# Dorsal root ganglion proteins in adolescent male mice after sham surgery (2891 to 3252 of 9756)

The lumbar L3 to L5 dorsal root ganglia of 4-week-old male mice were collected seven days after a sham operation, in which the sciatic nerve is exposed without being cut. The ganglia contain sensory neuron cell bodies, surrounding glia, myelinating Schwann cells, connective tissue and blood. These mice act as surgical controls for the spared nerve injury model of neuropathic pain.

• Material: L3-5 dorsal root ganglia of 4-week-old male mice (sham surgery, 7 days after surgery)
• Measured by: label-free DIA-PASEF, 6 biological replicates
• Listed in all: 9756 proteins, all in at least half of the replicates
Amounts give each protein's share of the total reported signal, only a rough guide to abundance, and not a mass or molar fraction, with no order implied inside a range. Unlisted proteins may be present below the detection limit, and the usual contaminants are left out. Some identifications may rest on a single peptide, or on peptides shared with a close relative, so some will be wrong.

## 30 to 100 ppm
Abca8b (ABC-type organic anion transporter ABCA8B) [Q8K440]; Abcb9 (ABC-type oligopeptide transporter ABCB9) [Q9JJ59]; Abcc1 (Multidrug resistance-associated protein 1) [O35379]; Abhd10 (Palmitoyl-protein thioesterase ABHD10, mitochondrial) [Q6PE15]; Abhd14b (Putative protein-lysine deacylase ABHD14B) [Q8VCR7]; Abhd4 ((Lyso)-N-acylphosphatidylethanolamine lipase) [Q8VD66]; Abhd6 (Monoacylglycerol lipase ABHD6) [Q8R2Y0]; Ace2 (Angiotensin-converting enzyme 2) [Q8R0I0]; Adam23 (Disintegrin and metalloproteinase domain-containing protein 23) [Q9R1V7]; Afap1l2 (Actin filament-associated protein 1-like 2) [Q5DTU0]; Agap1/Agap3 (Arf-GAP with GTPase, ANK repeat and PH domain-containing protein 1) [Q8BXK8]; Agap3 (Arf-GAP with GTPase, ANK repeat and PH domain-containing protein 3) [Q8VHH5]; Agpat4 (1-acyl-sn-glycerol-3-phosphate acyltransferase delta) [Q8K4X7]; Agrn (Agrin) [A2ASQ1]; Ahcyl2 (Putative adenosylhomocysteinase 3) [Q68FL4]; Ak5 (Adenylate kinase isoenzyme 5) [Q920P5]; Akr1e2 (1,5-anhydro-D-fructose reductase) [Q9DCT1]; Alcam (CD166 antigen) [Q61490]; Aldh1l1 (Cytosolic 10-formyltetrahydrofolate dehydrogenase) [Q8R0Y6]; Aldh5a1 (Succinate-semialdehyde dehydrogenase, mitochondrial) [Q8BWF0]; Amacr (Alpha-methylacyl-CoA racemase) [O09174]; Ankrd13a (Ankyrin repeat domain-containing protein 13A) [Q80UP5]; Anks1a (Ankyrin repeat and SAM domain-containing protein 1A) [P59672]; Ano6 (Anoctamin-6) [Q6P9J9].
Aoc3 (Amine oxidase [copper-containing] 3) [O70423]; Aplp2/App (Amyloid beta precursor like protein 2) [Q06335]; Arfip2 (Arfaptin-2) [Q8K221]; Arhgap17 (Rho GTPase-activating protein 17) [Q3UIA2]; Arhgap32 (Rho GTPase-activating protein 32) [Q811P8]; Arpc1a (Actin-related protein 2/3 complex subunit 1A) [Q9R0Q6]; Arpc5l (Actin-related protein 2/3 complex subunit 5-like protein) [Q9D898]; Atp5mk (ATP synthase F(0) complex subunit k, mitochondrial) [Q78IK2]; Atp6ap1 (V-type proton ATPase subunit S1) [Q9R1Q9]; B3glct (Beta-1,3-glucosyltransferase) [Q8BHT6]; Babam2 (BRISC and BRCA1-A complex member 2) [Q8K3W0]; Bicd1/Bicd2 (Protein bicaudal D homolog 1) [Q8BR07]; Bicd2 (Protein bicaudal D homolog 2) [Q921C5]; Birc6 (Dual E2 ubiquitin-conjugating enzyme/E3 ubiquitin-protein ligase BIRC6) [O88738]; Brsk2 (Serine/threonine-protein kinase BRSK2) [Q69Z98]; Calb2 (Calretinin) [Q08331]; Camlg (Guided entry of tail-anchored proteins factor CAMLG) [P49070]; Camsap2 (Calmodulin-regulated spectrin-associated protein 2) [Q8C1B1]; Cars2 (Probable cysteine--tRNA ligase, mitochondrial) [Q8BYM8]; Cask (Peripheral plasma membrane protein CASK) [O70589]; Cbfb (Core-binding factor subunit beta) [Q08024]; Cbll1 (E3 ubiquitin-protein ligase Hakai) [Q9JIY2]; Cbr2 (Carbonyl reductase [NADPH] 2) [P08074]; Cbx5 (Chromobox protein homolog 5) [Q61686].
Ccar1 (Cell division cycle and apoptosis regulator protein 1) [Q8CH18]; Ccdc124 (Coiled-coil domain-containing protein 124) [Q9D8X2]; Ccdc6 (Coiled-coil domain-containing protein 6) [D3YZP9]; Cdc42bpa (Serine/threonine-protein kinase MRCK alpha) [Q3UU96]; Cdk9 (Cyclin-dependent kinase 9) [Q99J95]; Celf6 (CUGBP Elav-like family member 6) [Q7TN33]; Cfap36 (Cilia- and flagella-associated protein 36) [Q8C6E0]; Cfap410 (Cilia- and flagella-associated protein 410) [Q8C6G1]; Cfi (Complement factor I) [Q61129]; Chmp1b1/Chmp1b2 (Charged multivesicular body protein 1B1) [Q99LU0]; Ciapin1 (Anamorsin) [Q8WTY4]; Clpp (ATP-dependent Clp protease proteolytic subunit, mitochondrial) [O88696]; Cmtm6 (CKLF-like MARVEL transmembrane domain-containing protein 6) [Q9CZ69]; Cpe (Carboxypeptidase E) [Q00493]; Cpeb2/Cpeb3/Cpeb4 (Cytoplasmic polyadenylation element-binding protein 2) [Q812E0]; Cplx2 (Complexin-2) [P84086]; Cpox (Oxygen-dependent coproporphyrinogen-III oxidase, mitochondrial) [P36552]; Crocc (Rootletin) [Q8CJ40]; Crocc2 (Ciliary rootlet coiled-coil protein 2) [F6XLV1]; Cryzl1 (Quinone oxidoreductase-like protein 1) [Q921W4]; Csad (Cysteine sulfinic acid decarboxylase) [Q9DBE0]; Csnk1a1 (Casein kinase I isoform alpha) [Q8BK63]; Ctif (CBP80/20-dependent translation initiation factor) [Q6PEE2]; Ctps1 (CTP synthase 1) [P70698].
Cuta (Protein CutA) [Q9CQ89]; Cyp4f14 (Leukotriene-B4 omega-hydroxylase 3) [Q9EP75]; Ddrgk1 (DDRGK domain-containing protein 1) [Q80WW9]; Ddx21 (Nucleolar RNA helicase 2) [Q9JIK5]; Dgkh (Diacylglycerol kinase eta) [D3YXJ0]; Dgkz (Diacylglycerol kinase zeta) [Q80UP3]; Dguok (Deoxyguanosine kinase, mitochondrial) [Q9QX60]; Dnaja3 (DnaJ homolog subfamily A member 3, mitochondrial) [Q99M87]; Dpep1 (Dipeptidase 1) [P31428]; Dph2 (2-(3-amino-3-carboxypropyl)histidine synthase subunit 2) [Q9CR25]; Dtd1 (D-aminoacyl-tRNA deacylase 1) [Q9DD18]; Dym (Dymeclin) [Q8CHY3]; Echdc1 (Ethylmalonyl-CoA decarboxylase) [Q9D9V3]; Echdc2 (Enoyl-CoA hydratase domain-containing protein 2, mitochondrial) [Q3TLP5]; Elapor2 (Endosome/lysosome-associated apoptosis and autophagy regulator family member 2) [Q3UZV7]; Elmod2 (ELMO domain-containing protein 2) [Q8BGF6]; Elovl1 (Very long chain fatty acid elongase 1) [Q9JLJ5]; Emc10 (ER membrane protein complex subunit 10) [Q3TAS6]; Emilin3 (EMILIN-3) [P59900]; Enpp1 (Ectonucleotide pyrophosphatase/phosphodiesterase family member 1) [P06802]; Epha2 (Ephrin type-A receptor 2) [Q03145]; Eri3 (ERI1 exoribonuclease 3) [Q8C460]; Exoc1 (Exocyst complex component 1) [Q8R3S6]; F2 (Prothrombin) [P19221].
Fads3 (Fatty acid desaturase 3) [Q9JJE7]; Fam177a1 (Protein FAM177A1) [Q8BR63]; Fam91a1 (Protein FAM91A1) [Q3UVG3]; Fastkd2 (FAST kinase domain-containing protein 2, mitochondrial) [Q922E6]; Fcho1 (F-BAR domain only protein 1) [Q8K285]; Fdx1 (Adrenodoxin, mitochondrial) [P46656]; Fgf2 (Fibroblast growth factor 2) [P15655]; Fkbp10 (Peptidyl-prolyl cis-trans isomerase FKBP10) [Q61576]; Folh1 (Glutamate carboxypeptidase 2) [O35409]; Foxred1 (FAD-dependent oxidoreductase domain-containing protein 1) [Q3TQB2]; Fsd1 (Fibronectin type III and SPRY domain-containing protein 1) [Q7TPM6]; Galm (Galactose mutarotase) [Q8K157]; Gcc1 (GRIP and coiled-coil domain-containing protein 1) [Q9D4H2]; Gcc2 (GRIP and coiled-coil domain-containing protein 2) [Q8CHG3]; Gfm2 (Ribosome-releasing factor 2, mitochondrial) [Q8R2Q4]; Gja1 (Gap junction alpha-1 protein) [P23242]; Gjb1 (Gap junction beta-1 protein) [P28230]; Glb1 (Beta-galactosidase) [P23780]; Glce (D-glucuronyl C5-epimerase) [Q9EPS3]; Glyr1 (Cytokine-like nuclear factor N-PAC) [Q922P9]; Gmds (GDP-mannose 4,6 dehydratase) [Q8K0C9]; Gmppb (Mannose-1-phosphate guanylyltransferase catalytic subunit beta) [Q8BTZ7]; Gnal (Guanine nucleotide-binding protein G(olf) subunit alpha) [Q8CGK7]; Gng3 (Guanine nucleotide-binding protein G(I)/G(S)/G(O) subunit gamma-3) [P63216].
Golga5 (Golgin subfamily A member 5) [Q9QYE6]; Grn (Progranulin) [P28798]; Gtpbp1 (GTP-binding protein 1) [O08582]; Gulp1 (PTB domain-containing engulfment adapter protein 1) [Q8K2A1]; Gys1 (Glycogen [starch] synthase, muscle) [Q9Z1E4]; Hbs1l (HBS1-like protein) [Q69ZS7]; Hdac2 (Histone deacetylase 2) [P70288]; Heatr6 (HEAT repeat-containing protein 6) [Q6P1G0]; Hepacam (Hepatic and glial cell adhesion molecule) [Q640R3]; Hint3 (Adenosine 5'-monophosphoramidase HINT3) [Q9CPS6]; Hip1 (Huntingtin-interacting protein 1) [Q8VD75]; Hpcal4/Vsnl1 (Hippocalcin-like protein 4) [Q8BGZ1]; Hs2st1 (Heparan sulfate 2-O-sulfotransferase 1) [Q8R3H7]; Ifit1 (Antiviral innate immune response effector IFIT1) [Q64282]; Ifitm3 (Interferon-induced transmembrane protein 3) [Q9CQW9]; Igfbp7 (Insulin-like growth factor-binding protein 7) [Q61581]; Ighg (Ig gamma-2A chain C region, A allele) [P01863]; Ikbip (Inhibitor of nuclear factor kappa-B kinase-interacting protein) [Q9DBZ1]; Impact (Protein IMPACT) [O55091]; Ints11 (Integrator complex subunit 11) [Q9CWS4]; Ipo4 (Importin-4) [Q8VI75]; Iscu (Iron-sulfur cluster assembly enzyme ISCU) [Q9D7P6]; Isoc1 (Isochorismatase domain-containing protein 1) [Q91V64]; Isoc2a (Isochorismatase domain-containing protein 2A) [P85094].
Itfg1 (T-cell immunomodulatory protein) [Q99KW9]; Itih4 (Inter alpha-trypsin inhibitor, heavy chain 4) [A6X935]; Jagn1 (Protein jagunal homolog 1) [Q5XKN4]; Jak1 (Tyrosine-protein kinase JAK1) [P52332]; Kif1b (Kinesin-like protein KIF1B) [Q60575]; Krtcap2 (Dolichyl-diphosphooligosaccharide--protein glycosyltransferase subunit KCP2) [Q5RL79]; Lancl2 (LanC-like protein 2) [Q9JJK2]; Lmf1 (Lipase maturation factor 1) [Q3U3R4]; Lpcat3 (Lysophospholipid acyltransferase 5) [Q91V01]; Lpcat4 (Lysophospholipid acyltransferase LPCAT4) [Q6NVG1]; Lpin1 (Phosphatidate phosphatase LPIN1) [Q91ZP3]; Lrrc47 (Leucine-rich repeat-containing protein 47) [Q505F5]; Ltbp4 (Latent-transforming growth factor beta-binding protein 4) [Q8K4G1]; Lztfl1 (Leucine zipper transcription factor-like protein 1) [Q9JHQ5]; Macrod1 (ADP-ribose glycohydrolase MACROD1) [Q922B1]; Map1s (Microtubule-associated protein 1S) [Q8C052]; Map2k2 (Dual specificity mitogen-activated protein kinase kinase 2) [Q63932]; Mapkap1 (Target of rapamycin complex 2 subunit MAPKAP1) [Q8BKH7]; Mb (Myoglobin) [P04247]; Mboat2 (Membrane-bound glycerophospholipid O-acyltransferase 2) [Q8R3I2]; Mcee (Methylmalonyl-CoA epimerase, mitochondrial) [Q9D1I5]; Mcpt3 (Mast cell protease 3) [P21843]; Mcrip1 (Mapk-regulated corepressor-interacting protein 1) [Q3UGS4]; Mia2 (Melanoma inhibitory activity protein 2) [Q91ZV0].
Mid1ip1 (Mid1-interacting protein 1) [Q9CQ20]; Mlf2 (Myeloid leukemia factor 2) [Q99KX1]; Mmaa (Methylmalonic aciduria type A homolog, mitochondrial) [Q8C7H1]; Mmab (Corrinoid adenosyltransferase MMAB) [Q9D273]; Mras (Ras-related protein M-Ras) [O08989]; Mrpl12 (Large ribosomal subunit protein bL12m) [Q9DB15]; Mrpl23 (Large ribosomal subunit protein uL23m) [O35972]; Mrpl49 (Large ribosomal subunit protein mL49) [Q9CQ40]; Mrps22 (Small ribosomal subunit protein mS22) [Q9CXW2]; Mrps35 (Small ribosomal subunit protein mS35) [Q8BJZ4]; Mrs2 (Magnesium transporter MRS2 homolog, mitochondrial) [Q5NCE8]; Mta1/Mta2/Mta3 (Metastasis-associated protein MTA1) [Q8K4B0]; Mtatp6 (ATP synthase F(0) complex subunit a) [P00848]; Mtmr7 (Phosphatidylinositol-3-phosphate phosphatase MTMR7) [Q9Z2C9]; Mturn (Maturin) [Q8CGA4]; Myo6 (Unconventional myosin-VI) [Q64331]; Naaa (N-acylethanolamine-hydrolyzing acid amidase) [Q9D7V9]; Nagk (N-acetyl-D-glucosamine kinase) [Q9QZ08]; Ndufa1 (NADH dehydrogenase [ubiquinone] 1 alpha subcomplex subunit 1) [O35683]; Necab1 (N-terminal EF-hand calcium-binding protein 1) [Q8BG18]; Necap2 (Adaptin ear-binding coat-associated protein 2) [Q9D1J1]; Nfasc (Neurofascin) [Q810U3]; Ngfr (Tumor necrosis factor receptor superfamily member 16) [Q9Z0W1]; Nipa1 (Magnesium transporter NIPA1) [Q8BHK1].
Nisch (Nischarin) [Q80TM9]; Nucb2 (Nucleobindin-2) [P81117]; Nudcd1 (NudC domain-containing protein 1) [Q6PIP5]; Nudt5 (ADP-sugar pyrophosphatase) [Q9JKX6]; Nup133 (Nuclear pore complex protein Nup133) [Q8R0G9]; Odr4 (Protein odr-4 homolog) [Q4PJX1]; Ogfod3 (2-oxoglutarate and iron-dependent oxygenase domain-containing protein 3) [Q9D136]; Oplah (5-oxoprolinase) [Q8K010]; Pabpn1 (Polyadenylate-binding protein 2) [Q8CCS6]; Pacs2 (Phosphofurin acidic cluster sorting protein 2) [Q3V3Q7]; Pafah1b3 (Platelet-activating factor acetylhydrolase IB subunit alpha1) [Q61205]; Paip1 (Polyadenylate-binding protein-interacting protein 1) [Q8VE62]; Palmd (Palmdelphin) [Q9JHU2]; Parp1 (Poly [ADP-ribose] polymerase 1) [P11103]; Pcm1 (Pericentriolar material 1 protein) [Q9R0L6]; Pds5b (Sister chromatid cohesion protein PDS5 homolog B) [Q4VA53]; Pex11b (Peroxisomal membrane protein 11B) [Q9Z210]; Pgap1 (GPI inositol-deacylase) [Q3UUQ7]; Pgap4 (GPI-N-acetylgalactosamine transferase PGAP4) [Q91YV9]; Pgm2 (Phosphopentomutase) [Q7TSV4]; Pgm3 (Phosphoacetylglucosamine mutase) [Q9CYR6]; Pgs1 (CDP-diacylglycerol--glycerol-3-phosphate 3-phosphatidyltransferase, mitochondrial) [Q8BHF7]; Phyhip (Phytanoyl-CoA hydroxylase-interacting protein) [Q8K0S0]; Pik3r1/Pik3r3 (Phosphatidylinositol 3-kinase regulatory subunit alpha) [P26450].
Pirt (Phosphoinositide-interacting protein) [Q8BFY0]; Pkn1 (Serine/threonine-protein kinase N1) [P70268]; Plekhd1 (Pleckstrin homology domain-containing family D member 1) [B2RPU2]; Plp2 (Proteolipid protein 2) [Q9R1Q7]; Plpp3 (Phospholipid phosphatase 3) [Q99JY8]; Plxna1 (Plexin-A1) [P70206]; Pmpcb (Mitochondrial-processing peptidase subunit beta) [Q9CXT8]; Poldip3 (Polymerase delta-interacting protein 3) [Q8BG81]; Polr2a (DNA-directed RNA polymerase II subunit RPB1) [P08775]; Ppif (Peptidyl-prolyl cis-trans isomerase F, mitochondrial) [Q99KR7]; Ppm1b (Protein phosphatase 1B) [P36993]; Ppm1l (Protein phosphatase 1L) [Q8BHN0]; Ppp2r2d (Serine/threonine-protein phosphatase 2A 55 kDa regulatory subunit B delta isoform) [Q925E7]; Prkag1 (5'-AMP-activated protein kinase subunit gamma-1) [O54950]; Prkag2 (5'-AMP-activated protein kinase subunit gamma-2) [Q91WG5]; Prpf31 (U4/U6 small nuclear ribonucleoprotein Prp31) [Q8CCF0]; Prpf4 (U4/U6 small nuclear ribonucleoprotein Prp4) [Q9DAW6]; Prpf6 (Pre-mRNA-processing factor 6) [Q91YR7]; Prrc2a (Protein PRRC2A) [Q7TSC1]; Psmb9; Psmf1 (Proteasome inhibitor PI31 subunit) [Q8BHL8]; Pten (Phosphatidylinositol 3,4,5-trisphosphate 3-phosphatase and dual-specificity protein phosphatase PTEN) [O08586]; Ptgis (Prostacyclin synthase) [O35074]; Ptgr1 (Prostaglandin reductase 1) [Q91YR9].
Ptpdc1 (Protein tyrosine phosphatase domain-containing protein 1) [Q6NZK8]; Pum1 (Pumilio homolog 1) [Q80U78]; Rab28 (Ras-related protein Rab-28) [Q99KL7]; Rab8a (Ras-related protein Rab-8A) [P55258]; Rabac1 (Prenylated Rab acceptor protein 1) [Q9Z0S9]; Rabgap1 (Rab GTPase-activating protein 1) [A2AWA9]; Rabgef1 (Rab5 GDP/GTP exchange factor) [Q9JM13]; Rabggta (Geranylgeranyl transferase type-2 subunit alpha) [Q9JHK4]; Rabl3 (Rab-like protein 3) [Q9D4V7]; Rap1gap (Rap1 GTPase-activating protein 1) [A2ALS5]; Rap1gap2 (Rap1 GTPase-activating protein 2) [Q5SVL6]; Rap2b (Ras-related protein Rap-2b) [P61226]; Rars2 (Probable arginine--tRNA ligase, mitochondrial) [Q3U186]; Relch (RAB11-binding protein RELCH) [Q148V7]; Reps1/Reps2 (RalBP1-associated Eps domain-containing protein 1) [O54916]; Rfc4 (Replication factor C subunit 4) [Q99J62]; Rgs10 (Regulator of G-protein signaling 10) [Q9CQE5]; Ric8a (Chaperone Ric-8A) [Q3TIR3]; Rint1 (RAD50-interacting protein 1) [Q8BZ36]; Rnf170 (E3 ubiquitin-protein ligase RNF170) [Q8CBG9]; Rnf31 (E3 ubiquitin-protein ligase RNF31) [Q924T7]; RO60 (RNA-binding protein Ro60) [O08848]; Rock1/Rock2 (Rho-associated protein kinase 1) [P70335]; Rogdi (Protein rogdi homolog) [Q3TDK6].
Rpe (Ribulose-phosphate 3-epimerase) [Q8VEE0]; Rps6ka2 (Ribosomal protein S6 kinase alpha-2) [Q9WUT3]; Rrp7a (Ribosomal RNA-processing protein 7 homolog A) [Q9D1C9]; Rtkn (Rhotekin) [Q8C6B2]; Rtn4ip1 (NAD(P)H oxidoreductase RTN4IP1, mitochondrial) [Q924D0]; Rufy1 (RUN and FYVE domain-containing protein 1) [Q8BIJ7]; Rwdd1 (RWD domain-containing protein 1) [Q9CQK7]; Sap18 (Histone deacetylase complex subunit SAP18) [O55128]; Saraf (Store-operated calcium entry-associated regulatory factor) [Q8R3Q0]; Sarm1 (NAD(+) hydrolase SARM1) [Q6PDS3]; Scamp1 (Secretory carrier-associated membrane protein 1) [Q8K021]; Scg2 (Secretogranin-2) [Q03517]; Scn11a (Sodium channel protein type 11 subunit alpha) [Q9R053]; Serpina3n (Serine protease inhibitor A3N) [Q91WP6]; Serpinb1b (Leukocyte elastase inhibitor B) [Q8VHP7]; Sf3b4 (Splicing factor 3B subunit 4) [Q8QZY9]; Sgtb (Small glutamine-rich tetratricopeptide repeat-containing protein beta) [Q8VD33]; Shoc2 (Leucine-rich repeat protein SHOC-2) [O88520]; Sirpa (Tyrosine-protein phosphatase non-receptor type substrate 1) [P97797]; Skic8 (Superkiller complex protein 8) [Q9ERF3]; Slc25a13 (Electrogenic aspartate/glutamate antiporter SLC25A13, mitochondrial) [Q9QXX4]; Slc25a51 (Mitochondrial nicotinamide adenine dinucleotide transporter SLC25A51) [Q5HZI9]; Slc41a1 (Solute carrier family 41 member 1) [Q8BJA2]; Slc6a17 (Sodium-dependent neutral amino acid transporter SLC6A17) [Q8BJI1].
Slk (STE20-like serine/threonine-protein kinase) [O54988]; Slmap (Sarcolemmal membrane-associated protein) [Q3URD3]; Sltm (SAFB-like transcription modulator) [Q8CH25]; Smap2 (Stromal membrane-associated protein 2) [Q7TN29]; Smarca1/Smarca5 (SWI/SNF-related matrix-associated actin-dependent regulator of chromatin subfamily A member 1) [Q6PGB8]; Smarca2/Smarca4 (SWI/SNF-related matrix-associated actin-dependent regulator of chromatin subfamily A member 2) [Q6DIC0]; Smg1 (Serine/threonine-protein kinase SMG1) [Q8BKX6]; Smu1 (WD40 repeat-containing protein SMU1) [Q3UKJ7]; Snx4 (Sorting nexin-4) [Q91YJ2]; Spryd7 (SPRY domain-containing protein 7) [Q3TFQ1]; Srd5a3 (Polyprenal reductase) [Q9WUP4]; Srp19 (Signal recognition particle 19 kDa protein) [Q9D7A6]; Sspn (Sarcospan) [Q62147]; St8sia3 (Alpha-N-acetylneuraminate alpha-2,8-sialyltransferase ST8SIA3) [Q64689]; Stbd1 (Starch-binding domain-containing protein 1) [Q8C7E7]; Ston2 (Stonin-2) [Q8BZ60]; Strn3 (Striatin-3) [Q9ERG2]; Surf1 (Surfeit locus protein 1) [P09925]; Syne1 (Nesprin-1) [Q6ZWR6]; Syne2 (Nesprin-2) [Q6ZWQ0]; Tbc1d9b (TBC1 domain family member 9B) [Q5SVR0]; Tbl1x (F-box-like/WD repeat-containing protein TBL1X) [Q9QXE7]; Tcf25 (Ribosome quality control complex subunit TCF25) [Q8R3L2]; Tdrd7 (Tudor domain-containing protein 7) [Q8K1H1].
Terf2 (Telomeric repeat-binding factor 2) [O35144]; Tesc (Calcineurin B homologous protein 3) [Q9JKL5]; Tex2 (Testis-expressed protein 2) [Q6ZPJ0]; Tfip11 (Tuftelin-interacting protein 11) [Q9ERA6]; Tgoln1 (Trans-Golgi network integral membrane protein 1) [Q62313]; Timm10 (Mitochondrial import inner membrane translocase subunit Tim10) [P62073]; Tiprl (TIP41-like protein) [Q8BH58]; Tlcd4 (TLC domain-containing protein 4) [Q8CGF5]; Tmem160 (Transmembrane protein 160) [Q9D938]; Tmem161b (Transmembrane protein 161B) [Q8C2L6]; Tmem63b (Mechanosensitive cation channel TMEM63B) [Q3TWI9]; Tnfaip8l1 (Tumor necrosis factor alpha-induced protein 8-like protein 1) [Q8K288]; Tppp2/Tppp3 (Tubulin polymerization-promoting protein family member 2) [Q0P5Y3]; Trappc4 (Trafficking protein particle complex subunit 4) [Q9ES56]; Trim46 (Tripartite motif-containing protein 46) [Q7TNM2]; Tsnax (Translin-associated protein X) [Q9QZE7]; Tspan15 (Tetraspanin-15) [F7BWT7]; Ttc5 (Tetratricopeptide repeat protein 5) [Q99LG4]; Txlna (Alpha-taxilin) [Q6PAM1]; Uaca (Uveal autoantigen with coiled-coil domains and ankyrin repeats) [Q8CGB3]; Uap1 (UDP-N-acetylhexosamine pyrophosphorylase) [Q91YN5]; Ubac2 (Ubiquitin-associated domain-containing protein 2) [Q8R1K1]; Ubash3b (Ubiquitin-associated and SH3 domain-containing protein B) [Q8BGG7]; Ube4a (Ubiquitin conjugation factor E4 A) [E9Q735].
Ubqln1/Ubqln2 (Ubiquilin-1) [Q8R317]; Ubxn4 (UBX domain-containing protein 4) [Q8VCH8]; Uchl5 (Ubiquitin carboxyl-terminal hydrolase isozyme L5) [Q9WUP7]; Ufsp2 (Ufm1-specific protease 2) [Q99K23]; Ugdh (UDP-glucose 6-dehydrogenase) [O70475]; Usp19 (Ubiquitin carboxyl-terminal hydrolase 19) [Q3UJD6]; Usp47 (Ubiquitin carboxyl-terminal hydrolase 47) [Q8BY87]; Uvrag (UV radiation resistance-associated protein) [Q8K245]; Vamp8 (Vesicle-associated membrane protein 8) [O70404]; Vasp (Vasodilator-stimulated phosphoprotein) [P70460]; Vbp1 (Prefoldin subunit 3) [P61759]; Vkorc1 (Vitamin K epoxide reductase complex subunit 1) [Q9CRC0]; Vmp1 (Vacuole membrane protein 1) [Q99KU0]; Vps11 (Vacuolar protein sorting-associated protein 11 homolog) [Q91W86]; Vps13a (Intermembrane lipid transfer protein VPS13A) [Q5H8C4]; Vps26c (Vacuolar protein sorting-associated protein 26C) [O35075]; Vps28 (Vacuolar protein sorting-associated protein 28 homolog) [Q9D1C8]; Vti1a (Vesicle transport through interaction with t-SNAREs homolog 1A) [O89116]; Wasf2 (Actin-binding protein WASF2) [Q8BH43]; Wdr37 (WD repeat-containing protein 37) [Q8CBE3]; Wdr44 (WD repeat-containing protein 44) [Q6NVE8]; Wdr6 (tRNA (34-2'-O)-methyltransferase regulator WDR6) [Q99ME2]; Ythdf2/Ythdf3 (YTH domain-containing family protein 2) [Q91YT7]; Zc3h11a (Zinc finger CCCH domain-containing protein 11A) [Q6NZF1].
Znfx1 (NFX1-type zinc finger-containing protein 1) [Q8R151]; Zyg11b (Protein zyg-11 homolog B) [Q3UFS0].